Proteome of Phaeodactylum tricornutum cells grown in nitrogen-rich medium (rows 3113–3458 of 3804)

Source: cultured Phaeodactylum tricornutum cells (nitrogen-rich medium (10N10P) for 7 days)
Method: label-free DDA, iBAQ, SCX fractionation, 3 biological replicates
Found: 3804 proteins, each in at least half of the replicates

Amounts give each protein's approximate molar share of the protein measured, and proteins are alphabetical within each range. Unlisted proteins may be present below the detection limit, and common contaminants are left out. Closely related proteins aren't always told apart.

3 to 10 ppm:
gene_or_accession,protein_name
AP3DELTA,Predicted protein {ECO:0000313
CSN5,COP9 SigNalosome subunit 5 {ECO:0000313
GRPE,"GrpE protein, HSP90 cofactor, chloroplast targeted {ECO:"
HBRM,Predicted protein {ECO:0000313
NRPS,Non ribosomal peptide synthase {ECO:0000313
PAF1,PolyAdenylation factor subunit 1 {ECO:0000313
Phatr3_draftJ1423.p1,
Phatr3_draftJ1568.p1,Predicted protein {ECO:0000313
Phatr3_draftJ741.p1,Predicted protein {ECO:0000313
Phatr3_EG00073.p1,
Phatr3_EG00577.p1,
Phatr3_EG00704.p1,
Phatr3_EG00881.p1,
Phatr3_EG01108.p1,
Phatr3_EG01287.p1,
Phatr3_EG01543.p1,
Phatr3_EG01674.p1,
Phatr3_EG01752.p1,
Phatr3_EG01918.p1,
Phatr3_EG01926.p1,Predicted protein {ECO:0000313
Phatr3_EG02098.p1,Predicted protein {ECO:0000313
Phatr3_EG02184.p1,
Phatr3_EG02237.p1,Predicted protein {ECO:0000313
Phatr3_EG02240.p1,Predicted protein {ECO:0000313
Phatr3_EG02244.p1,Predicted protein {ECO:0000313
Phatr3_EG02247.p1,Predicted protein {ECO:0000313
Phatr3_EG02276.p1,Predicted protein {ECO:0000313
Phatr3_EG02285.p1,Predicted protein {ECO:0000313
Phatr3_EG02300.p1,Predicted protein {ECO:0000313
Phatr3_EG02352.p1,Predicted protein {ECO:0000313
Phatr3_EG02361.p1,Predicted protein {ECO:0000313
Phatr3_EG02366.p1,Pol protein {ECO:0000313
Phatr3_EG02381.p1,"3,4-dihydroxy-2-butanone 4-phosphate synthase {ECO:0000256"
Phatr3_EG02432.p1,Predicted protein {ECO:0000313
Phatr3_EG02564.p1,Predicted protein {ECO:0000313
Phatr3_J10100.p1,Predicted protein {ECO:0000313
Phatr3_J10257.p1,Predicted protein {ECO:0000313
Phatr3_J10524.p1,Predicted protein {ECO:0000313
Phatr3_J11217.p1,
Phatr3_J11850.p1,
Phatr3_J12752.p1,Predicted protein {ECO:0000313
Phatr3_J13386.p1,Spermine/spermidine synthase {ECO:0000313
Phatr3_J13557.p1,Proly 4-hydroxylase {ECO:0000313
Phatr3_J13725.p1,Predicted protein {ECO:0000313
Phatr3_J13779.p1,Predicted protein {ECO:0000313
Phatr3_J1379.p1,Predicted protein {ECO:0000313
Phatr3_J1391.p1,Predicted protein {ECO:0000313
Phatr3_J15083.p1,Predicted protein {ECO:0000313
Phatr3_J16073.p1,Predicted protein {ECO:0000313
Phatr3_J1690.p1,Predicted protein {ECO:0000313
Phatr3_J1719.p1,Predicted protein {ECO:0000313
Phatr3_J18027.p1,
Phatr3_J1875.p1,Predicted protein {ECO:0000313
Phatr3_J19692.p1,Predicted protein {ECO:0000313
Phatr3_J21039.p1,Predicted protein {ECO:0000313
Phatr3_J21207.p1,Predicted protein {ECO:0000313
Phatr3_J21664.p1,
Phatr3_J21983.p1,Predicted protein {ECO:0000313
Phatr3_J25506.p1,
Phatr3_J267.p1,Predicted protein {ECO:0000313
Phatr3_J26742.p1,Beta-glucosidase {ECO:0000313
Phatr3_J29821.p1,Predicted protein {ECO:0000313
Phatr3_J30636.p1,
Phatr3_J30909.p1,Predicted protein {ECO:0000313
Phatr3_J31420.p1,Predicted protein {ECO:0000313
Phatr3_J31432.p1,Predicted protein {ECO:0000313
Phatr3_J32524.p1,Predicted protein {ECO:0000313
Phatr3_J33217.p1,Predicted protein {ECO:0000313
Phatr3_J33427.p1,Predicted protein {ECO:0000313
Phatr3_J3351.p1,
Phatr3_J33633.p1,Predicted protein {ECO:0000313
Phatr3_J34205.p1,Predicted protein {ECO:0000313
Phatr3_J34317.p1,Dolichol phosphate glucosyltransferase {ECO:0000313
Phatr3_J34647.p1,Predicted protein {ECO:0000313
Phatr3_J34751.p1,Predicted protein {ECO:0000313
Phatr3_J34790.p1,Predicted protein {ECO:0000313
Phatr3_J35054.p1,Predicted protein {ECO:0000313
Phatr3_J35644.p1,Predicted protein {ECO:0000313
Phatr3_J3676.p1,
Phatr3_J36821.p1,Glycerol-3-phosphate dehydrogenase
Phatr3_J37291.p1,Predicted protein {ECO:0000313
Phatr3_J37417.p1,Predicted protein {ECO:0000313
Phatr3_J38634.p1,Predicted protein {ECO:0000313
Phatr3_J38668.p1,Predicted protein {ECO:0000313
Phatr3_J39174.p1,Predicted protein {ECO:0000313
Phatr3_J39282.p1,Predicted protein {ECO:0000313
Phatr3_J4003.p1,
Phatr3_J40303.p1,Predicted protein {ECO:0000313
Phatr3_J40578.p1,Predicted protein {ECO:0000313
Phatr3_J40695.p1,Predicted protein {ECO:0000313
Phatr3_J40942.p1,Predicted protein {ECO:0000313
Phatr3_J42497.p1,Predicted protein {ECO:0000313
Phatr3_J42531.p1,Predicted protein {ECO:0000313
Phatr3_J42609.p1,Predicted protein {ECO:0000313
Phatr3_J42658.p1,Predicted protein {ECO:0000313
Phatr3_J42749.p1,Predicted protein {ECO:0000313
Phatr3_J42997.p1,Predicted protein {ECO:0000313
Phatr3_J43116.p1,Predicted protein {ECO:0000313
Phatr3_J43171.p1,Predicted protein {ECO:0000313
Phatr3_J43277.p1,Probable chorismate mutase {ECO:0000313
Phatr3_J43336.p1,Predicted protein {ECO:0000313
Phatr3_J43349.p1,Predicted protein {ECO:0000313
Phatr3_J43397.p1,Predicted protein {ECO:0000313
Phatr3_J43420.p1,Predicted protein {ECO:0000313
Phatr3_J43627.p1,Predicted protein {ECO:0000313
Phatr3_J43641.p1,Predicted protein {ECO:0000313
Phatr3_J43743.p1,Predicted protein {ECO:0000313
Phatr3_J43763.p1,Predicted protein {ECO:0000313
Phatr3_J43764.p1,Predicted protein {ECO:0000313
Phatr3_J43911.p1,Predicted protein {ECO:0000313
Phatr3_J43921.p1,Predicted protein {ECO:0000313
Phatr3_J43994.p1,Predicted protein {ECO:0000313
Phatr3_J44128.p1,Predicted protein {ECO:0000313
Phatr3_J44174.p1,5-Nucleotidase or metallophosphoesterase {ECO:0000313
Phatr3_J44332.p1,Predicted protein {ECO:0000313
Phatr3_J44369.p1,Predicted protein {ECO:0000313
Phatr3_J44386.p1,Predicted protein {ECO:0000313
Phatr3_J44442.p1,Predicted protein {ECO:0000313
Phatr3_J44492.p1,Predicted protein {ECO:0000313
Phatr3_J44515.p1,Predicted protein {ECO:0000313
Phatr3_J44522.p1,Predicted protein {ECO:0000313
Phatr3_J44591.p1,Predicted protein {ECO:0000313
Phatr3_J44614.p1,Predicted protein {ECO:0000313
Phatr3_J44666.p1,Predicted protein {ECO:0000313
Phatr3_J44709.p1,Predicted protein {ECO:0000313
Phatr3_J44818.p1,
Phatr3_J44825.p1,Predicted protein {ECO:0000313
Phatr3_J44833.p1,
Phatr3_J44978.p1,Predicted protein {ECO:0000313
Phatr3_J45033.p1,Predicted protein {ECO:0000313
Phatr3_J45088.p1,Predicted protein {ECO:0000313
Phatr3_J45104.p1,Predicted protein {ECO:0000313
Phatr3_J45140.p1,Predicted protein {ECO:0000313
Phatr3_J45142.p1,Predicted protein {ECO:0000313
Phatr3_J45175.p1,Predicted protein {ECO:0000313
Phatr3_J45200.p1,Predicted protein {ECO:0000313
Phatr3_J45253.p1,Predicted protein {ECO:0000313
Phatr3_J45316.p1,Predicted protein {ECO:0000313
Phatr3_J45340.p1,Predicted protein {ECO:0000313
Phatr3_J45513.p1,Predicted protein {ECO:0000313
Phatr3_J45548.p1,Predicted protein {ECO:0000313
Phatr3_J45797.p1,Predicted protein {ECO:0000313
Phatr3_J45920.p1,Predicted protein {ECO:0000313
Phatr3_J45937.p1,Predicted protein {ECO:0000313
Phatr3_J45950.p1,Predicted protein {ECO:0000313
Phatr3_J45992.p1,Predicted protein {ECO:0000313
Phatr3_J46048.p1,Predicted protein {ECO:0000313
Phatr3_J46059.p1,Predicted protein {ECO:0000313
Phatr3_J46077.p1,Predicted protein {ECO:0000313
Phatr3_J46110.p1,Core alphafucosyltransferase {ECO:0000313
Phatr3_J46264.p1,Predicted protein {ECO:0000313
Phatr3_J46270.p1,Predicted protein {ECO:0000313
Phatr3_J46376.p1,Predicted protein {ECO:0000313
Phatr3_J46389.p1,
Phatr3_J46405.p1,Predicted protein {ECO:0000313
Phatr3_J46415.p1,Predicted protein {ECO:0000313
Phatr3_J46484.p1,Predicted protein {ECO:0000313
Phatr3_J46571.p1,
Phatr3_J46662.p1,Predicted protein {ECO:0000313
Phatr3_J46734.p1,
Phatr3_J46750.p1,Predicted protein {ECO:0000313
Phatr3_J46775.p1,Predicted protein {ECO:0000313
Phatr3_J46793.p1,Predicted protein {ECO:0000313
Phatr3_J46848.p1,Predicted protein {ECO:0000313
Phatr3_J46888.p1,Predicted protein {ECO:0000313
Phatr3_J46969.p1,Predicted protein {ECO:0000313
Phatr3_J47180.p1,Predicted protein {ECO:0000313
Phatr3_J47212.p1,Predicted protein {ECO:0000313
Phatr3_J47361.p1,Predicted protein {ECO:0000313
Phatr3_J47436.p1,Predicted protein {ECO:0000313
Phatr3_J47498.p1,Predicted protein {ECO:0000313
Phatr3_J47576.p1,Predicted protein {ECO:0000313
Phatr3_J47665.p1,Predicted protein {ECO:0000313
Phatr3_J47685.p1,Predicted protein {ECO:0000313
Phatr3_J47710.p1,Predicted protein {ECO:0000313
Phatr3_J47745.p1,Predicted protein {ECO:0000313
Phatr3_J47875.p1,Predicted protein {ECO:0000313
Phatr3_J47883.p1,Predicted protein {ECO:0000313
Phatr3_J47936.p1,Predicted protein {ECO:0000313
Phatr3_J47962.p1,Predicted protein {ECO:0000313
Phatr3_J48085.p1,Predicted protein {ECO:0000313
Phatr3_J48186.p1,Predicted protein {ECO:0000313
Phatr3_J48747.p1,Predicted protein {ECO:0000313
Phatr3_J48857.p1,Predicted protein {ECO:0000313
Phatr3_J48985.p1,Predicted protein {ECO:0000313
Phatr3_J49131.p1,
Phatr3_J49335.p1,Predicted protein {ECO:0000313
Phatr3_J49386.p1,Predicted protein {ECO:0000313
Phatr3_J49398.p1,Predicted protein {ECO:0000313
Phatr3_J49520.p1,Predicted protein {ECO:0000313
Phatr3_J49644.p1,Predicted protein {ECO:0000313
Phatr3_J49672.p1,Predicted protein {ECO:0000313
Phatr3_J49791.p1,Predicted protein {ECO:0000313
Phatr3_J49905.p1,Predicted protein {ECO:0000313
Phatr3_J49962.p1,Predicted protein {ECO:0000313
Phatr3_J50011.p1,Predicted protein {ECO:0000313
Phatr3_J50039.p1,Predicted protein {ECO:0000313
Phatr3_J50123.p1,Predicted protein {ECO:0000313
Phatr3_J50130.p1,Predicted protein {ECO:0000313
Phatr3_J50140.p1,Predicted protein {ECO:0000313
Phatr3_J50387.p1,Predicted protein {ECO:0000313
Phatr3_J50435.p1,Predicted protein {ECO:0000313
Phatr3_J50482.p1,Predicted protein {ECO:0000313
Phatr3_J50592.p1,Predicted protein {ECO:0000313
Phatr3_J50607.p1,Predicted protein {ECO:0000313
Phatr3_J51280.p1,Predicted protein {ECO:0000313
Phatr3_J5132.p1,Predicted protein {ECO:0000313
Phatr3_J51422.p1,1-aminocyclopropane-1-carboxylate synthase {ECO:0000313
Phatr3_J51714.p1,
Phatr3_J52412.p1,Chloride channel protein {ECO:0000256
Phatr3_J54119.p1,Rad7-like protein {ECO:0000313
Phatr3_J54319.p1,Predicted protein {ECO:0000313
Phatr3_J55114.p1,Predicted protein {ECO:0000313
Phatr3_J5527.p1,Predicted protein {ECO:0000313
Phatr3_J6025.p1,Predicted protein {ECO:0000313
Phatr3_J6934.p1,Predicted protein {ECO:0000313
Phatr3_J7961.p1,Predicted protein {ECO:0000313
Phatr3_J8866.p1,Predicted protein {ECO:0000313
Phatr3_J8990.p1,Predicted protein {ECO:0000313
Phatr3_J9283.p1,Predicted protein {ECO:0000313
PHYH,Phytanoyl-coa dioxygenase {ECO:0000313

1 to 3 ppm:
gene_or_accession,protein_name
BGER1,Beta-glucan elicitor receptor {ECO:0000313
CYN,Cyanate hydratase
DP1,
FEN1,Flap endonuclease 1
GAMMA-TUB,Tubulin gamma chain {ECO:0000256
HSF1,"Heat shock factor, DNA-binding {ECO:0000313"
Phatr3_draftJ116.p1,Predicted protein {ECO:0000313
Phatr3_draftJ1579.p1,Predicted protein {ECO:0000313
Phatr3_EG00544.p1,
Phatr3_EG01034.p1,
Phatr3_EG01401.p1,
Phatr3_EG01630.p1,
Phatr3_EG01635.p1,
Phatr3_EG01687.p1,
Phatr3_EG01750.p1,
Phatr3_EG01858.p1,
Phatr3_EG01957.p1,
Phatr3_EG02002.p1,Predicted protein {ECO:0000313
Phatr3_EG02165.p1,
Phatr3_EG02197.p1,Predicted protein {ECO:0000313
Phatr3_EG02233.p1,Predicted protein {ECO:0000313
Phatr3_EG02245.p1,Predicted protein {ECO:0000313
Phatr3_EG02376.p1,Predicted protein {ECO:0000313
Phatr3_EG02430.p1,Predicted protein {ECO:0000313
Phatr3_EG02437.p1,N-acetyl transferase {ECO:0000313
Phatr3_EG02463.p1,Predicted protein {ECO:0000313
Phatr3_EG02481.p1,Predicted protein {ECO:0000313
Phatr3_EG02500.p1,Predicted protein {ECO:0000313
Phatr3_EG02545.p1,Predicted protein {ECO:0000313
Phatr3_EG02635.p1,Predicted protein {ECO:0000313
Phatr3_J10122.p1,Predicted protein {ECO:0000313
Phatr3_J10239.p1,
Phatr3_J10976.p1,
Phatr3_J11271.p1,Predicted protein {ECO:0000313
Phatr3_J1129.p1,Glycerol-3-phosphate dehydrogenase {ECO:0000256
Phatr3_J11777.p1,Serine/threonine-protein phosphatase {ECO:0000256
Phatr3_J12234.p1,GABAR1 G protein-coupled GABA receptor {ECO:0000313
Phatr3_J1241.p1,DNA topoisomerase {ECO:0000256
Phatr3_J12420.p1,Long-chain acyl-CoA synthetase 2 {ECO:0000313
Phatr3_J12614.p1,Predicted protein {ECO:0000313
Phatr3_J14712.p1,Predicted protein {ECO:0000313
Phatr3_J15355.p1,Predicted protein {ECO:0000313
Phatr3_J16357.p1,Predicted protein {ECO:0000313
Phatr3_J17794.p1,
Phatr3_J20310.p1,Predicted protein {ECO:0000313
Phatr3_J20574.p1,Predicted protein {ECO:0000313
Phatr3_J21388.p1,Predicted protein {ECO:0000313
Phatr3_J23865.p1,Predicted protein {ECO:0000313
Phatr3_J2432.p1,Predicted protein {ECO:0000313
Phatr3_J26061.p1,
Phatr3_J3281.p1,
Phatr3_J33329.p1,Predicted protein {ECO:0000313
Phatr3_J33543.p1,Predicted protein {ECO:0000313
Phatr3_J33907.p1,Predicted protein {ECO:0000313
Phatr3_J35589.p1,Predicted protein {ECO:0000313
Phatr3_J37681.p1,Predicted protein {ECO:0000313
Phatr3_J40783.p1,Predicted protein {ECO:0000313
Phatr3_J41029.p1,Predicted protein {ECO:0000313
Phatr3_J41214.p1,Anaphase promoting complex subunit 1 {ECO:0000313
Phatr3_J42428.p1,Predicted protein {ECO:0000313
Phatr3_J42441.p1,
Phatr3_J42687.p1,
Phatr3_J42770.p1,Predicted protein {ECO:0000313
Phatr3_J42781.p1,Predicted protein {ECO:0000313
Phatr3_J42818.p1,Predicted protein {ECO:0000313
Phatr3_J43019.p1,Zw10 like protein {ECO:0000313
Phatr3_J43310.p1,Predicted protein {ECO:0000313
Phatr3_J43374.p1,9-cis-epoxycarotenoid dioxygenase {ECO:0000313
Phatr3_J43491.p1,Predicted protein {ECO:0000313
Phatr3_J43563.p1,Predicted protein {ECO:0000313
Phatr3_J44116.p1,Predicted protein {ECO:0000313
Phatr3_J44255.p1,Predicted protein {ECO:0000313
Phatr3_J44320.p1,Predicted protein {ECO:0000313
Phatr3_J44703.p1,Predicted protein {ECO:0000313
Phatr3_J44868.p1,Predicted protein {ECO:0000313
Phatr3_J45054.p1,Predicted protein {ECO:0000313
Phatr3_J45083.p1,Predicted protein {ECO:0000313
Phatr3_J45206.p1,Predicted protein {ECO:0000313
Phatr3_J45278.p1,Predicted protein {ECO:0000313
Phatr3_J45364.p1,Predicted protein {ECO:0000313
Phatr3_J45579.p1,Predicted protein {ECO:0000313
Phatr3_J45583.p1,Predicted protein {ECO:0000313
Phatr3_J45901.p1,Predicted protein {ECO:0000313
Phatr3_J45989.p1,Predicted protein {ECO:0000313
Phatr3_J46132.p1,Predicted protein {ECO:0000313
Phatr3_J46259.p1,Predicted protein {ECO:0000313
Phatr3_J46588.p1,Predicted protein {ECO:0000313
Phatr3_J46797.p1,Predicted protein {ECO:0000313
Phatr3_J46877.p1,Predicted protein {ECO:0000313
Phatr3_J47328.p1,Predicted protein {ECO:0000313
Phatr3_J47338.p1,Predicted protein {ECO:0000313
Phatr3_J47423.p1,Predicted protein {ECO:0000313
Phatr3_J47705.p1,Predicted protein {ECO:0000313
Phatr3_J47851.p1,Predicted protein {ECO:0000313
Phatr3_J47890.p1,Predicted protein {ECO:0000313
Phatr3_J47957.p1,Predicted protein {ECO:0000313
Phatr3_J47986.p1,Predicted protein {ECO:0000313
Phatr3_J48060.p1,Predicted protein {ECO:0000313
Phatr3_J48204.p1,Long-chain-alcohol oxidase {ECO:0000256
Phatr3_J48422.p1,Predicted protein {ECO:0000313
Phatr3_J48481.p1,Predicted protein {ECO:0000313
Phatr3_J48552.p1,Predicted protein {ECO:0000313
Phatr3_J48647.p1,Predicted protein {ECO:0000313
Phatr3_J48817.p1,Predicted protein {ECO:0000313
Phatr3_J49069.p1,Predicted protein {ECO:0000313
Phatr3_J49310.p1,Predicted protein {ECO:0000313
Phatr3_J49547.p1,Predicted protein {ECO:0000313
Phatr3_J49924.p1,Predicted protein {ECO:0000313
Phatr3_J49989.p1,Predicted protein {ECO:0000313
Phatr3_J50296.p1,Predicted protein {ECO:0000313
Phatr3_J50345.p1,Predicted protein {ECO:0000313
Phatr3_J50461.p1,Predicted protein {ECO:0000313
Phatr3_J50503.p1,Predicted protein {ECO:0000313
Phatr3_J50623.p1,Predicted protein {ECO:0000313
Phatr3_J54355.p1,Carboxylyase {ECO:0000313
Phatr3_J545.p1,Beta-glucosidase {ECO:0000313
Phatr3_J54505.p1,Predicted protein {ECO:0000313
Phatr3_J7649.p1,Predicted protein {ECO:0000313
Phatr3_J8970.p1,Predicted protein {ECO:0000313
Phatr3_J9235.p1,DNA-directed RNA polymerase {ECO:0000256
Phatr3_J9319.p1,Predicted protein {ECO:0000313
Phatr3_J9372.p1,Predicted protein {ECO:0000313
PMI1,Mannose-6-phosphate isomerase {ECO:0000256
RECA,Chloroplast-targeted nuclear-encoded recombinase {E
YP_874489.1,hypothetical protein PhtrCp132